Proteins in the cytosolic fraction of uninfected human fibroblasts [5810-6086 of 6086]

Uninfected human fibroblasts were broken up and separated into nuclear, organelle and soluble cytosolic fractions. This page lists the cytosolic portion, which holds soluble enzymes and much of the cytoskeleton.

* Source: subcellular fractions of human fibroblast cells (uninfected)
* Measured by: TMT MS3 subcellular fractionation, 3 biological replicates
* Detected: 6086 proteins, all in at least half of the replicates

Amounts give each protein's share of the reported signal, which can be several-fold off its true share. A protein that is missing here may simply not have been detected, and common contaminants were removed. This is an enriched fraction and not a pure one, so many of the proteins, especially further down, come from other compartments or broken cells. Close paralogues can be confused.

5810. Tapasin-related protein (TAPBPL) [Q9BX59]	6.6 ppm
5811. Probable proline--tRNA ligase, mitochondrial (PARS2) [Q7L3T8]	6.6 ppm
5812. Reticulophagy regulator 3 (RETREG3) [Q86VR2]	6.6 ppm
5813. Selenide, water dikinase 2 (SEPHS2) [Q99611]	6.5 ppm
5814. Ectonucleoside triphosphate diphosphohydrolase 7 (ENTPD7) [Q9NQZ7]	6.5 ppm
5815. Transferrin receptor protein 2 (TFR2) [Q9UP52]	6.5 ppm
5816. Mitochondrial basic amino acids transporter (SLC25A29) [Q8N8R3]	6.5 ppm
5817. Metal transporter CNNM4 (CNNM4) [Q6P4Q7]	6.5 ppm
5818. Palmitoyltransferase ZDHHC20 (ZDHHC20) [Q5W0Z9]	6.5 ppm
5819. Nucleus accumbens-associated protein 2 (NACC2) [Q96BF6]	6.4 ppm
5820. Wilms tumor protein 1-interacting protein (WTIP) [A6NIX2]	6.4 ppm
5821. S-adenosyl-L-methionine-dependent tRNA 4-demethylwyosine synthase TYW1 (TYW1) [Q9NV66]	6.4 ppm
5822. Transmembrane protein 201 (TMEM201) [Q5SNT2]	6.4 ppm
5823. LIM domain-binding protein 1 (LDB1) [Q86U70]	6.4 ppm
5824. GA-binding protein subunit beta-1 (GABPB1) [Q06547]	6.4 ppm
5825. Spermatogenesis-associated protein 2 (SPATA2) [Q9UM82]	6.4 ppm
5826. Signal peptide peptidase-like 2B (SPPL2B) [Q8TCT7]	6.4 ppm
5827. Ankyrin repeat domain-containing protein 31 (ANKRD31) [Q8N7Z5]	6.3 ppm
5828. Threonine synthase-like 1 (THNSL1) [Q8IYQ7]	6.3 ppm, seen in 2 of 3
5829. Nucleolar protein 4-like (NOL4L) [Q96MY1]	6.3 ppm, seen in 2 of 3
5830. Protein phosphatase PTC7 homolog (PPTC7) [Q8NI37]	6.3 ppm
5831. Selenoprotein F (SELENOF) [O60613]	6.3 ppm
5832. Collagen alpha-1(IV) chain (COL4A1) [P02462]	6.3 ppm
5833. Structure-specific endonuclease subunit MUS81 (MUS81) [Q96NY9]	6.3 ppm
5834. UPF0711 protein C18orf21 (C18orf21) [Q32NC0]	6.2 ppm, seen in 2 of 3
5835. Krueppel-like factor 16 (KLF16) [Q9BXK1]	6.2 ppm
5836. Liprin-beta-2 (PPFIBP2) [Q8ND30]	6.2 ppm
5837. Cytochrome c oxidase assembly protein COX18, mitochondrial (COX18) [Q8N8Q8]	6.2 ppm
5838. Cell division cycle-associated protein 7 (CDCA7) [Q9BWT1]	6.2 ppm
5839. Histone acetyltransferase KAT5 (KAT5) [Q92993]	6.2 ppm
5840. Ubiquitin-associated domain-containing protein 2 (UBAC2) [Q8NBM4]	6.2 ppm
5841. Alkaline phosphatase, tissue-nonspecific isozyme (ALPL) [P05186]	6.1 ppm, seen in 2 of 3
5842. Transcription termination factor 1 (TTF1) [Q15361]	6.1 ppm
5843. Bcl-2-binding component 3, isoforms 1/2 (BBC3) [Q9BXH1]	6.1 ppm
5844. Microtubule-associated serine/threonine-protein kinase 3 (MAST3) [O60307]	6.1 ppm, seen in 2 of 3
5845. Synaptogyrin-1 (SYNGR1) [O43759]	6.1 ppm
5846. Pleckstrin homology domain-containing family A member 1 (PLEKHA1) [Q9HB21]	6.1 ppm
5847. Inhibitor of growth protein 1 (ING1) [Q9UK53]	6 ppm
5848. Growth arrest-specific protein 7 (GAS7) [O60861]	6 ppm, seen in 2 of 3
5849. Ubinuclein-2 (UBN2) [Q6ZU65]	6 ppm
5850. Arylsulfatase L (ARSL) [P51690]	6 ppm
5851. Integrin beta-1-binding protein 1 (ITGB1BP1) [O14713]	6 ppm, seen in 2 of 3
5852. Zinc finger CCHC domain-containing protein 2 (ZCCHC2) [Q9C0B9]	6 ppm, seen in 2 of 3
5853. Pleckstrin homology domain-containing family A member 4 (PLEKHA4) [Q9H4M7]	6 ppm
5854. Selenoprotein N (SELENON) [Q9NZV5]	6 ppm
5855. Mediator of RNA polymerase II transcription subunit 19 (MED19) [A0JLT2]	6 ppm
5856. Thrombospondin-3 (THBS3) [P49746]	6 ppm
5857. Putative E3 ubiquitin-protein ligase UNKL (UNKL) [Q9H9P5]	6 ppm
5858. Structure-specific endonuclease subunit EME1 (EME1) [Q96AY2]	5.9 ppm, seen in 2 of 3
5859. A disintegrin and metalloproteinase with thrombospondin motifs 4 (ADAMTS4) [O75173]	5.9 ppm
5860. Solute carrier family 35 member E1 (SLC35E1) [Q96K37]	5.9 ppm
5861. NAD-dependent protein deacylase sirtuin-6 (SIRT6) [Q8N6T7]	5.9 ppm
5862. Neuroligin-1 (NLGN1) [Q8N2Q7]	5.9 ppm
5863. Protein lin-7 homolog A (LIN7A) [O14910]	5.9 ppm, seen in 2 of 3
5864. Transmembrane emp24 domain-containing protein 1 (TMED1) [Q13445]	5.9 ppm
5865. Guanylate-binding protein 4 (GBP4) [Q96PP9]	5.9 ppm, seen in 2 of 3
5866. CDP-diacylglycerol--inositol 3-phosphatidyltransferase (CDIPT) [O14735]	5.8 ppm, seen in 2 of 3
5867. TERF1-interacting nuclear factor 2 (TINF2) [Q9BSI4]	5.8 ppm
5868. Inhibitor of growth protein 3 (ING3) [Q9NXR8]	5.8 ppm
5869. ADP-ribosylation factor-like protein 8A (ARL8A) [Q96BM9]	5.8 ppm
5870. Mastermind-like protein 1 (MAML1) [Q92585]	5.8 ppm
5871. Metal-response element-binding transcription factor 2 (MTF2) [Q9Y483]	5.8 ppm
5872. KICSTOR complex protein SZT2 (SZT2) [Q5T011]	5.8 ppm
5873. Nuclear receptor subfamily 4 group A member 3 (NR4A3) [Q92570]	5.8 ppm
5874. Ribitol 5-phosphate transferase FKRP (FKRP) [Q9H9S5]	5.7 ppm
5875. Ras-related protein Rab-3D (RAB3D) [O95716]	5.7 ppm
5876. SAYSvFN domain-containing protein 1 (SAYSD1) [Q9NPB0]	5.7 ppm
5877. A disintegrin and metalloproteinase with thrombospondin motifs 2 (ADAMTS2) [O95450]	5.7 ppm
5878. Cyclin-dependent kinase inhibitor 3 (CDKN3) [Q16667]	5.7 ppm, seen in 2 of 3
5879. Transmembrane protein 128 (TMEM128) [Q5BJH2]	5.7 ppm
5880. MICOS complex subunit MIC25 (CHCHD6) [Q9BRQ6]	5.6 ppm
5881. Thioredoxin domain-containing protein 11 (TXNDC11) [Q6PKC3]	5.6 ppm
5882. Friend leukemia integration 1 transcription factor (FLI1) [Q01543]	5.6 ppm, seen in 2 of 3
5883. Interferon-induced transmembrane protein 3 (IFITM3) [Q01628]	5.6 ppm
5884. Latent-transforming growth factor beta-binding protein 3 (LTBP3) [Q9NS15]	5.6 ppm, seen in 2 of 3
5885. General transcription factor IIH subunit 4 (GTF2H4) [Q92759]	5.6 ppm
5886. UPF0235 protein C15orf40 (C15orf40) [Q8WUR7]	5.6 ppm, seen in 2 of 3
5887. E3 ubiquitin-protein ligase FANCL (FANCL) [Q9NW38]	5.6 ppm
5888. Integral membrane protein GPR180 (GPR180) [Q86V85]	5.6 ppm
5889. Hepatocyte growth factor activator serine protease (HGFAC) [Q04756]	5.6 ppm
5890. Dolichyl-diphosphooligosaccharide--protein glycosyltransferase subunit TUSC3 (TUSC3) [Q13454]	5.6 ppm
5891. Mitochondrial glutathione transporter SLC25A40 (SLC25A40) [Q8TBP6]	5.6 ppm
5892. Nucleic acid dioxygenase ALKBH1 (ALKBH1) [Q13686]	5.6 ppm
5893. Adenylate cyclase type 6 (ADCY6) [O43306]	5.5 ppm, seen in 2 of 3
5894. Rho GTPase-activating protein 32 (ARHGAP32) [A7KAX9]	5.5 ppm, seen in 2 of 3
5895. Vacuole membrane protein 1 (VMP1) [Q96GC9]	5.5 ppm
5896. 2-methoxy-6-polyprenyl-1,4-benzoquinol methylase, mitochondrial (COQ5) [Q5HYK3]	5.5 ppm
5897. Inactive tyrosine-protein kinase transmembrane receptor ROR1 (ROR1) [Q01973]	5.5 ppm
5898. Sodium-dependent glucose transporter 1 (MFSD4B) [Q5TF39]	5.4 ppm, seen in 2 of 3
5899. Zinc finger protein with KRAB and SCAN domains 8 (ZKSCAN8) [Q15776]	5.4 ppm
5900. Histone H3.3 (H3-3A) [P84243]	5.4 ppm
5901. Aryl hydrocarbon receptor repressor (AHRR) [A9YTQ3]	5.4 ppm, seen in 2 of 3
5902. Active regulator of SIRT1 (RPS19BP1) [Q86WX3]	5.4 ppm
5903. GTP-binding protein Rit1 (RIT1) [Q92963]	5.4 ppm
5904. ATP synthase F(1) complex subunit epsilon, mitochondrial (ATP5F1E) [P56381]	5.4 ppm
5905. Centrosomal protein of 164 kDa (CEP164) [Q9UPV0]	5.4 ppm
5906. Transcription initiation factor TFIID subunit 3 (TAF3) [Q5VWG9]	5.4 ppm, seen in 2 of 3
5907. Peptide deformylase, mitochondrial (PDF) [Q9HBH1]	5.3 ppm
5908. P2X purinoceptor 4 (P2RX4) [Q99571]	5.3 ppm
5909. Mitochondrial import inner membrane translocase subunit Tim8 B (TIMM8B) [Q9Y5J9]	5.3 ppm
5910. OTU domain-containing protein 1 (OTUD1) [Q5VV17]	5.3 ppm, seen in 2 of 3
5911. Presenilin-1 (PSEN1) [P49768]	5.3 ppm
5912. CDC42 small effector protein 1 (CDC42SE1) [Q9NRR8]	5.3 ppm
5913. Cytochrome b-245 chaperone 1 (CYBC1) [Q9BQA9]	5.2 ppm
5914. 3-oxoacyl-[acyl-carrier-protein] synthase, mitochondrial (OXSM) [Q9NWU1]	5.2 ppm
5915. Dynein axonemal heavy chain 5 (DNAH5) [Q8TE73]	5.2 ppm
5916. HMG domain-containing protein 3 (HMGXB3) [Q12766]	5.2 ppm, seen in 2 of 3
5917. Integral membrane protein 2B (ITM2B) [Q9Y287]	5.2 ppm
5918. DNA (cytosine-5)-methyltransferase 3A (DNMT3A) [Q9Y6K1]	5.2 ppm
5919. Cyclin-dependent kinase-like 5 (CDKL5) [O76039]	5.1 ppm
5920. Inactive histone-lysine N-methyltransferase 2E (KMT2E) [Q8IZD2]	5.1 ppm
5921. ZZ-type zinc finger-containing protein 3 (ZZZ3) [Q8IYH5]	5.1 ppm
5922. Polycomb complex protein BMI-1 (BMI1) [P35226]	5.1 ppm, seen in 2 of 3
5923. Calcium homeostasis modulator protein 2 (CALHM2) [Q9HA72]	5 ppm
5924. Immunoglobulin-like and fibronectin type III domain-containing protein 1 (IGFN1) [Q86VF2]	5 ppm, seen in 2 of 3
5925. NADH dehydrogenase [ubiquinone] 1 beta subcomplex subunit 8, mitochondrial (NDUFB8) [O95169]	5 ppm
5926. Zinc finger and BTB domain-containing protein 47 (ZBTB47) [Q9UFB7]	5 ppm, seen in 2 of 3
5927. Macrophage colony-stimulating factor 1 (CSF1) [P09603]	5 ppm
5928. UDP-GlcNAc:betaGal beta-1,3-N-acetylglucosaminyltransferase 9 (B3GNT9) [Q6UX72]	5 ppm, seen in 2 of 3
5929. Protein O-mannosyl-transferase TMTC1 (TMTC1) [Q8IUR5]	5 ppm
5930. CXXC-type zinc finger protein 5 (CXXC5) [Q7LFL8]	5 ppm
5931. Protein FAM98C (FAM98C) [Q17RN3]	5 ppm
5932. High affinity cAMP-specific and IBMX-insensitive 3',5'-cyclic phosphodiesterase 8A (PDE8A) [O60658]	5 ppm, seen in 2 of 3
5933. EGF-containing fibulin-like extracellular matrix protein 1 (EFEMP1) [Q12805]	5 ppm
5934. NADH dehydrogenase [ubiquinone] 1 alpha subcomplex assembly factor 3 (NDUFAF3) [Q9BU61]	5 ppm
5935. Large ribosomal subunit protein mL55 (MRPL55) [Q7Z7F7]	5 ppm
5936. Protein eva-1 homolog B (EVA1B) [Q9NVM1]	4.9 ppm
5937. Reticulophagy regulator 2 (RETREG2) [Q8NC44]	4.9 ppm
5938. Bridge-like lipid transfer protein family member 2 (BLTP2) [Q14667]	4.9 ppm
5939. Caskin-1 (CASKIN1) [Q8WXD9]	4.9 ppm, seen in 2 of 3
5940. Cell division control protein 6 homolog (CDC6) [Q99741]	4.9 ppm
5941. Mitochondrial outer membrane protein SLC25A46 (SLC25A46) [Q96AG3]	4.9 ppm
5942. Slit homolog 3 protein (SLIT3) [O75094]	4.9 ppm
5943. Transcription factor SOX-13 (SOX13) [Q9UN79]	4.9 ppm
5944. TGF-beta-activated kinase 1 and MAP3K7-binding protein 3 (TAB3) [Q8N5C8]	4.8 ppm
5945. Cytochrome b-c1 complex subunit Rieske, mitochondrial (UQCRFS1) [P47985]	4.8 ppm
5946. PPP2R1A-PPP2R2A-interacting phosphatase regulator 1 (PABIR1) [Q96E09]	4.8 ppm, seen in 2 of 3
5947. Septin-6 (SEPTIN6) [Q14141]	4.7 ppm
5948. Ribonuclease P protein subunit p25-like protein (RPP25L) [Q8N5L8]	4.7 ppm
5949. Leucine-rich repeat-containing protein 1 (LRRC1) [Q9BTT6]	4.7 ppm, seen in 2 of 3
5950. Enhancer of polycomb homolog 1 (EPC1) [Q9H2F5]	4.7 ppm
5951. Twist-related protein 1 (TWIST1) [Q15672]	4.7 ppm
5952. GTP cyclohydrolase 1 (GCH1) [P30793]	4.7 ppm
5953. Zinc finger protein 24 (ZNF24) [P17028]	4.7 ppm
5954. R3H domain-containing protein 4 (R3HDM4) [Q96D70]	4.7 ppm, seen in 2 of 3
5955. Plasma membrane ascorbate-dependent reductase CYBRD1 (CYBRD1) [Q53TN4]	4.6 ppm
5956. Phospholipid-transporting ATPase VD (ATP10D) [Q9P241]	4.6 ppm
5957. Coagulation factor XIII A chain (F13A1) [P00488]	4.6 ppm
5958. Adenylate cyclase type 9 (ADCY9) [O60503]	4.6 ppm
5959. Bromodomain and PHD finger-containing protein 3 (BRPF3) [Q9ULD4]	4.6 ppm
5960. Histamine H1 receptor (HRH1) [P35367]	4.6 ppm
5961. Sushi repeat-containing protein SRPX (SRPX) [P78539]	4.6 ppm, seen in 2 of 3
5962. Activity-dependent neuroprotector homeobox protein 2 (ADNP2) [Q6IQ32]	4.6 ppm
5963. Thymidine kinase 2, mitochondrial (TK2) [O00142]	4.6 ppm
5964. Phospholipid scramblase 3 (PLSCR3) [Q9NRY6]	4.6 ppm
5965. Transmembrane protein 9B (TMEM9B) [Q9NQ34]	4.5 ppm
5966. Platelet endothelial aggregation receptor 1 (PEAR1) [Q5VY43]	4.5 ppm
5967. Mediator of RNA polymerase II transcription subunit 21 (MED21) [Q13503]	4.5 ppm
5968. DnaJ homolog subfamily C member 24 (DNAJC24) [Q6P3W2]	4.5 ppm, seen in 2 of 3
5969. Solute carrier family 23 member 2 (SLC23A2) [Q9UGH3]	4.5 ppm
5970. Protein downstream neighbor of Son (DONSON) [Q9NYP3]	4.4 ppm, seen in 2 of 3
5971. Zinc finger translocation-associated protein (ZFTA) [C9JLR9]	4.4 ppm
5972. Iduronate 2-sulfatase (IDS) [P22304]	4.4 ppm, seen in 2 of 3
5973. Metal regulatory transcription factor 1 (MTF1) [Q14872]	4.4 ppm, seen in 2 of 3
5974. Lysine-specific demethylase 3A (KDM3A) [Q9Y4C1]	4.3 ppm
5975. UBX domain-containing protein 8 (UBXN8) [O00124]	4.3 ppm
5976. Peroxisomal trans-2-enoyl-CoA reductase (PECR) [Q9BY49]	4.3 ppm, seen in 2 of 3
5977. Phospholipid-transporting ATPase ID (ATP8B2) [P98198]	4.3 ppm
5978. DNA dC->dU-editing enzyme APOBEC-3F (APOBEC3F) [Q8IUX4]	4.2 ppm, seen in 2 of 3
5979. MSL complex subunit 3 (MSL3) [Q8N5Y2]	4.2 ppm
5980. Tubulin polymerization-promoting protein (TPPP) [O94811]	4.2 ppm
5981. TATA box-binding protein-like 2 (TBPL2) [Q6SJ96]	4.2 ppm
5982. Major facilitator superfamily domain-containing protein 6 (MFSD6) [Q6ZSS7]	4.2 ppm, seen in 2 of 3
5983. Rho GTPase-activating protein 39 (ARHGAP39) [Q9C0H5]	4.2 ppm, seen in 2 of 3
5984. Serine/threonine-protein kinase ULK1 (ULK1) [O75385]	4.2 ppm
5985. Midkine (MDK) [P21741]	4.2 ppm, seen in 2 of 3
5986. Distal membrane-arm assembly complex protein 2 (DMAC2) [Q9NW81]	4.2 ppm
5987. Diacylglycerol kinase theta (DGKQ) [P52824]	4.2 ppm, seen in 2 of 3
5988. Large ribosomal subunit protein bL35m (MRPL35) [Q9NZE8]	4.1 ppm
5989. Transcription initiation factor TFIID subunit 12 (TAF12) [Q16514]	4.1 ppm
5990. Bone morphogenetic protein receptor type-2 (BMPR2) [Q13873]	4.1 ppm
5991. Interleukin-7 receptor subunit alpha (IL7R) [P16871]	4.1 ppm, seen in 2 of 3
5992. Glycerophosphodiester phosphodiesterase 1 (GDE1) [Q9NZC3]	4.1 ppm
5993. WAS protein family homolog 6 (WASH6P) [Q9NQA3]	4.1 ppm, seen in 2 of 3
5994. Carboxy-terminal domain RNA polymerase II polypeptide A small phosphatase 2 (CTDSP2) [O14595]	4.1 ppm, seen in 2 of 3
5995. tRNA-splicing endonuclease subunit Sen15 (TSEN15) [Q8WW01]	4.1 ppm, seen in 2 of 3
5996. Eukaryotic translation initiation factor 2-alpha kinase 3 (EIF2AK3) [Q9NZJ5]	4.1 ppm
5997. Tumor necrosis factor receptor superfamily member 19 (TNFRSF19) [Q9NS68]	4 ppm, seen in 2 of 3
5998. DNA polymerase subunit gamma-1 (POLG) [P54098]	4 ppm
5999. Interferon regulatory factor 1 (IRF1) [P10914]	4 ppm, seen in 2 of 3
6000. Zinc finger protein 316 (ZNF316) [A6NFI3]	4 ppm
6001. Acyl-coenzyme A diphosphatase NUDT19 (NUDT19) [A8MXV4]	4 ppm, seen in 2 of 3
6002. Mediator of RNA polymerase II transcription subunit 31 (MED31) [Q9Y3C7]	3.9 ppm, seen in 2 of 3
6003. Phospholipid phosphatase 1 (PLPP1) [O14494]	3.9 ppm
6004. Adenylate cyclase type 3 (ADCY3) [O60266]	3.9 ppm
6005. Vesicle transport protein SFT2B (SFT2D2) [O95562]	3.9 ppm
6006. Protoporphyrinogen oxidase (PPOX) [P50336]	3.9 ppm, seen in 2 of 3
6007. Ras-related protein Rab-27B (RAB27B) [O00194]	3.9 ppm
6008. Basic helix-loop-helix ARNT-like protein 1 (BMAL1) [O00327]	3.9 ppm, seen in 2 of 3
6009. Mitochondrial adenyl nucleotide antiporter SLC25A25 (SLC25A25) [Q6KCM7]	3.9 ppm
6010. DDB1- and CUL4-associated factor 5 (DCAF5) [Q96JK2]	3.9 ppm
6011. Transmembrane protein 50A (TMEM50A) [O95807]	3.9 ppm
6012. Metal transporter CNNM3 (CNNM3) [Q8NE01]	3.7 ppm, seen in 2 of 3
6013. INO80 complex subunit D (INO80D) [Q53TQ3]	3.7 ppm
6014. Tyrosine-protein phosphatase non-receptor type 18 (PTPN18) [Q99952]	3.7 ppm, seen in 2 of 3
6015. tRNA pseudouridine synthase-like 1 (PUSL1) [Q8N0Z8]	3.7 ppm, seen in 2 of 3
6016. GA-binding protein subunit beta-2 (GABPB2) [Q8TAK5]	3.7 ppm
6017. Beta-1,4-galactosyltransferase 3 (B4GALT3) [O60512]	3.7 ppm, seen in 2 of 3
6018. 3 beta-hydroxysteroid dehydrogenase type 7 (HSD3B7) [Q9H2F3]	3.7 ppm
6019. INO80 complex subunit B (INO80B) [Q9C086]	3.6 ppm
6020. PHD finger protein 12 (PHF12) [Q96QT6]	3.5 ppm
6021. Frizzled-2 (FZD2) [Q14332]	3.5 ppm
6022. Cytochrome c oxidase assembly factor 6 homolog (COA6) [Q5JTJ3]	3.5 ppm
6023. Methionyl-tRNA formyltransferase, mitochondrial (MTFMT) [Q96DP5]	3.4 ppm
6024. E3 SUMO-protein ligase ZBED1 (ZBED1) [O96006]	3.4 ppm, seen in 2 of 3
6025. Small integral membrane protein 12 (SMIM12) [Q96EX1]	3.4 ppm, seen in 2 of 3
6026. T-box transcription factor TBX5 (TBX5) [Q99593]	3.4 ppm, seen in 2 of 3
6027. N-acylethanolamine-hydrolyzing acid amidase (NAAA) [Q02083]	3.3 ppm, seen in 2 of 3
6028. Inactive ubiquitin thioesterase OTULINL (OTULINL) [Q9NUU6]	3.3 ppm
6029. FIGNL1-interacting regulator of recombination and mitosis (FIRRM) [Q9NSG2]	3.2 ppm
6030. Beta-1,4-galactosyltransferase 2 (B4GALT2) [O60909]	3.2 ppm
6031. V-type immunoglobulin domain-containing suppressor of T-cell activation (VSIR) [Q9H7M9]	3.2 ppm
6032. Cilium assembly protein DZIP1L (DZIP1L) [Q8IYY4]	3.2 ppm, seen in 2 of 3
6033. E3 ubiquitin-protein ligase Jade-2 (JADE2) [Q9NQC1]	3.2 ppm, seen in 2 of 3
6034. Protein FAM133A (FAM133A) [Q8N9E0]	3.1 ppm
6035. Derlin-1 (DERL1) [Q9BUN8]	3.1 ppm
6036. Threonine aspartase 1 (TASP1) [Q9H6P5]	3.1 ppm
6037. Histone acetyltransferase KAT6A (KAT6A) [Q92794]	3.1 ppm
6038. Protein NYNRIN (NYNRIN) [Q9P2P1]	3 ppm, seen in 2 of 3
6039. ETS-related transcription factor Elf-4 (ELF4) [Q99607]	3 ppm, seen in 2 of 3
6040. Arf-GAP with GTPase, ANK repeat and PH domain-containing protein 1 (AGAP1) [Q9UPQ3]	2.9 ppm
6041. Transmembrane protein 161A (TMEM161A) [Q9NX61]	2.9 ppm
6042. Otogelin-like protein (OTOGL) [Q3ZCN5]	2.9 ppm, seen in 2 of 3
6043. Protein phosphatase 1D (PPM1D) [O15297]	2.8 ppm
6044. Nucleoside diphosphate kinase 6 (NME6) [O75414]	2.8 ppm, seen in 2 of 3
6045. Cytochrome c oxidase assembly factor 1 homolog (COA1) [Q9GZY4]	2.8 ppm
6046. Prenylcysteine oxidase 1-like (PCYOX1L) [Q8NBM8]	2.8 ppm
6047. Tumor necrosis factor receptor superfamily member 3 (LTBR) [P36941]	2.8 ppm
6048. POU domain, class 2, transcription factor 2 (POU2F2) [P09086]	2.8 ppm, seen in 2 of 3
6049. Chromodomain Y-like protein 2 (CDYL2) [Q8N8U2]	2.8 ppm
6050. Disintegrin and metalloproteinase domain-containing protein 23 (ADAM23) [O75077]	2.7 ppm, seen in 2 of 3
6051. Ras-related protein Rab-7b (RAB7B) [Q96AH8]	2.7 ppm
6052. Cyclic GMP-AMP phosphodiesterase SMPDL3A (SMPDL3A) [Q92484]	2.7 ppm, seen in 2 of 3
6053. Early estrogen-induced gene 1 protein (EEIG1) [Q5T9C2]	2.6 ppm, seen in 2 of 3
6054. Reduced folate transporter (SLC19A1) [P41440]	2.6 ppm
6055. Protocadherin gamma-A4 (PCDHGA4) [Q9Y5G9]	2.6 ppm, seen in 2 of 3
6056. Myoneurin (MYNN) [Q9NPC7]	2.5 ppm
6057. NUAK family SNF1-like kinase 2 (NUAK2) [Q9H093]	2.5 ppm, seen in 2 of 3
6058. Queuosine 5'-phosphate N-glycosylase/hydrolase (QNG1) [Q5T6V5]	2.5 ppm, seen in 2 of 3
6059. Synaptophysin-like protein 2 (SYPL2) [Q5VXT5]	2.5 ppm
6060. Zinc finger protein 444 (ZNF444) [Q8N0Y2]	2.5 ppm, seen in 2 of 3
6061. ATP synthase mitochondrial F1 complex assembly factor 2 (ATPAF2) [Q8N5M1]	2.4 ppm
6062. Cytochrome P450 4V2 (CYP4V2) [Q6ZWL3]	2.3 ppm
6063. E3 SUMO-protein ligase PIAS2 (PIAS2) [O75928]	2.3 ppm
6064. E3 ubiquitin-protein ligase RNF185 (RNF185) [Q96GF1]	2.3 ppm
6065. MAPK regulated corepressor interacting protein 2 (MCRIP2) [Q9BUT9]	2.2 ppm
6066. Alpha/beta hydrolase domain-containing protein 17B (ABHD17B) [Q5VST6]	2.2 ppm, seen in 2 of 3
6067. Prostaglandin E synthase (PTGES) [O14684]	2.2 ppm, seen in 2 of 3
6068. Tripartite motif-containing protein 14 (TRIM14) [Q14142]	2.2 ppm
6069. Complement C1s subcomponent (C1S) [P09871]	1.9 ppm
6070. Proline-rich transmembrane protein 3 (PRRT3) [Q5FWE3]	1.8 ppm, seen in 2 of 3
6071. Protein FAM8A1 (FAM8A1) [Q9UBU6]	1.8 ppm, seen in 2 of 3
6072. RAB6A-GEF complex partner protein 2 (RGP1) [Q92546]	1.6 ppm, seen in 2 of 3
6073. 2'-5'-oligoadenylate synthase 1 (OAS1) [P00973]	1.6 ppm, seen in 2 of 3
6074. Ubiquitin-conjugating enzyme E2 E2 (UBE2E2) [Q96LR5]	1.6 ppm, seen in 2 of 3
6075. Ubiquitin carboxyl-terminal hydrolase 37 (USP37) [Q86T82]	1.5 ppm
6076. Sodium/bile acid cotransporter 7 (SLC10A7) [Q0GE19]	1.4 ppm, seen in 2 of 3
6077. E3 ubiquitin-protein ligase RNF19B (RNF19B) [Q6ZMZ0]	1.3 ppm, seen in 2 of 3
6078. Spindlin-4 (SPIN4) [Q56A73]	1.2 ppm
6079. Ubl carboxyl-terminal hydrolase 18 (USP18) [Q9UMW8]	1.2 ppm, seen in 2 of 3
6080. YY1-associated factor 2 (YAF2) [Q8IY57]	1.2 ppm
6081. Sphingosine 1-phosphate receptor 3 (S1PR3) [Q99500]	1 ppm, seen in 2 of 3
6082. Neural cell adhesion molecule 2 (NCAM2) [O15394]	0.96 ppm, seen in 2 of 3
6083. Transmembrane protein with metallophosphoesterase domain (TMPPE) [Q6ZT21]	0.89 ppm, seen in 2 of 3
6084. GDNF-inducible zinc finger protein 1 (GZF1) [Q9H116]	0.87 ppm, seen in 2 of 3
6085. Chondroitin sulfate synthase 3 (CHSY3) [Q70JA7]	0.73 ppm, seen in 2 of 3
6086. Semaphorin-5B (SEMA5B) [Q9P283]	0.57 ppm, seen in 2 of 3